# Mouse serum metabolites after two days at 8% oxygen versus room air, GC-MS

Mice were housed in a chamber at 8% oxygen for two days, a sublethal hypoxia that triggers preconditioning, and their serum was compared with that of normoxic littermates by untargeted gas chromatography–mass spectrometry. Hypoxia is sensed largely through prolyl hydroxylases, which normally mark hypoxia-inducible factors (HIFs) for destruction; low oxygen stabilises HIFs and reprogrammes metabolism across many organs.

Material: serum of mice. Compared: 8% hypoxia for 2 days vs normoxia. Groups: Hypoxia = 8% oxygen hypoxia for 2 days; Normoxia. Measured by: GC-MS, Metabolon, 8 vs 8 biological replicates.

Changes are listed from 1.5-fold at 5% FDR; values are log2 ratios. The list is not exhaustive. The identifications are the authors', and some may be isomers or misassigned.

Of 109 compounds tested, 14 were higher and 18 lower in “Hypoxia” than in “Normoxia”.

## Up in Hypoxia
molecule	log2_fold_change
1-Methylhistidine	+2.4
Taurine	+2.1
N-Acetylglycine	+1.9
2-Hydroxyisovaleric acid	+1.7
Lysine	+1.6
Ornithine	+1.5
Phosphoethanolamine	+1.5
5-Hydroxyindoleacetic acid	+1.1
DG 16:0_16:0	+1.0
2-Hydroxybutyric acid	+0.9
Indolelactic acid	+0.9
Orotic acid	+0.8
scyllo-Inositol	+0.7
Uracil	+0.6

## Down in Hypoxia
molecule	log2_fold_change
Xanthine	-3.8
2-(4-Hydroxyphenyl)propionic acid	-1.5
2-Oxoglutaric acid	-1.4
Homoserine or Homoserine lactone	-1.4
2-Oxoadipic acid	-1.3
Ribose	-1.2
Fructose	-1.2
Pyruvic acid	-1.1
beta-Alanine	-1.0
Glycolic acid	-0.9
Gluconic acid	-0.9
Hydroxyproline	-0.9
FA 20:0	-0.9
Glutamic acid	-0.8
Hydroxypyruvic acid	-0.7
Mannose	-0.7
Xylose	-0.6
Serine	-0.6

Among the rises are 1-methylhistidine, taurine, lysine and ornithine, while xanthine falls most steeply, and dietary sugars such as fructose, mannose and xylose are lower. Mice at this level of hypoxia commonly eat less, so part of the pattern may reflect altered feeding and tissue catabolism rather than oxygen sensing alone.